**Homo sapiens DLL3 Delta-like protein 3 [Q9NYJ7]**

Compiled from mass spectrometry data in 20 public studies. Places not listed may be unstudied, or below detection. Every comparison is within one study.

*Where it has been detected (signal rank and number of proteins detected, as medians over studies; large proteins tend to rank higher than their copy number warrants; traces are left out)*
• iPSC-derived neurons	no. 2100 of 7500 (4 studies, 1300 to 5300)
• COR-L24 cells	no. 2500 of 8500 (1 study)
• TT cells	no. 2600 of 8100 (1 study)
• induced neurons	no. 2700 of 7600 (3 studies, 2000 to 3600)
• HUVEC	no. 4000 of 6500 (1 study)
• NCI-H660 cells	no. 5500 of 9500 (1 study)
• iPSC-derived neural cells	no. 5400 of 8300 (1 study)
• Merkel cell carcinoma xenograft tumor (Homo sapiens with Mus musculus)	no. 7300 of 11000 (1 study)

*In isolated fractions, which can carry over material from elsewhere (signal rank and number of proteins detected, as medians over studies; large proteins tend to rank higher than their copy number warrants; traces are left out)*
• IMR-5 cells, plasma membrane	no. 990 of 4500 (1 study)
• neuroblastoma xenograft, plasma membrane	no. 1000 of 4500 (1 study)

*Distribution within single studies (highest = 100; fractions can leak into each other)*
• COG-LL-402h cells 100, Kasumi-2 cells 83, Kasumi-9 cells 72, MN-60 cells 69, down to MOLT-13 cells 4
• COR-L24 cells 100, TT cells 97, KYSE-270 cells 4

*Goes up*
• human hiPSC-derived Ngn2-induced neurons vs human hiPSCs | Ngn2-induced neurons (18 days) vs hiPSCs | quantified only in iN neurons (n=2)
• H9 human embryonic stem cells differentiating into induced neurons by NGN2 induction | day 1 vs day 0 of neuronal differentiation | 21x (n=2)
• H9 human embryonic stem cells differentiating into induced neurons by NGN2 induction | day 2 vs day 0 of neuronal differentiation | 20x (n=2)
• H9 human embryonic stem cells differentiating into induced neurons by NGN2 induction | day 4 vs day 0 of neuronal differentiation | 6.7x (n=2)
• H9 human embryonic stem cells differentiating into induced neurons by NGN2 induction | day 6 vs day 0 of neuronal differentiation | 5.6x (n=2); this study has 3 more such comparisons
• human iPSC-derived NGN2-induced glial-free excitatory neurons (igNeurons) differentiated from iPSCs | 9 days of differentiation vs undifferentiated iPSCs | quantified only in Day 9 (n=3)
• human iPSC-derived cells carrying doxycycline-inducible NGN2, cultured feeder-free | day 7 of neuronal induction vs undifferentiated iPSCs | 93x (n=3)
• human iPSC-derived cells carrying doxycycline-inducible NGN2, cultured feeder-free | day 14 of neuronal induction vs undifferentiated iPSCs | 62x (n=3)
• human KOLF2.1J iPSCs differentiated into neurons in culture | day 3 of neuronal differentiation vs undifferentiated iPSCs | 40x (n=5)
• human KOLF2.1J iPSCs differentiated into neurons in culture | day 7 of neuronal differentiation vs undifferentiated iPSCs | 43x (n=5)
• human KOLF2.1J iPSCs differentiated into neurons in culture | day 10 of neuronal differentiation vs undifferentiated iPSCs | 23x (n=5)
• human KOLF2.1J iPSCs differentiated into neurons in culture | day 14 of neuronal differentiation vs undifferentiated iPSCs | 19x (n=5); this study has 2 more such comparisons
• early-stage non-small cell lung cancer tumours | large cell neuroendocrine carcinoma vs adenocarcinoma | 4.4x (n=10)
• human PANC-1 pancreatic cancer cells | RMC-7977 (168 h) vs DMSO | 1.8x (n=3)
• human ReNcell neural stem cells differentiated into neurons | day 3 vs day 0 of neuronal induction, 2D culture | 3.1x (n=2)
• human ReNcell neural stem cells differentiated into neurons | day 18 vs day 0 of neuronal induction, 2D culture | 1.4x (n=2)
• human ReNcell neural stem cells differentiated into neurons | day 8 vs day 0 of neuronal induction, 3D culture | 2x (n=2)
• human ReNcell neural stem cells differentiated into neurons | day 18 vs day 0 of neuronal induction, 3D culture | 3x (n=2)

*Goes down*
• human iPSC-derived NGN2-induced glial-free excitatory neurons (igNeurons) differentiated from iPSCs | day 15 vs day 9 of differentiation | 2.3x (n=3)

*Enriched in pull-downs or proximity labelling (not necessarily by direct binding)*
• streptavidin pull-downs from patient-derived glioblastoma culture U3017MG | endocytosed biotinylated capture vs control capture, hypoxia | 5.1x (n=3)

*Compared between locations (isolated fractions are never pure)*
• sorted cells of the IDH1-mutant astrocytoma-derived line LGG275 after growth factor withdrawal | CD44-negative GLAST-negative oligodendrocyte-like cells vs CD44-positive GLAST-positive astrocyte-like cells | quantified only in oligodendrocyte-like (n=3)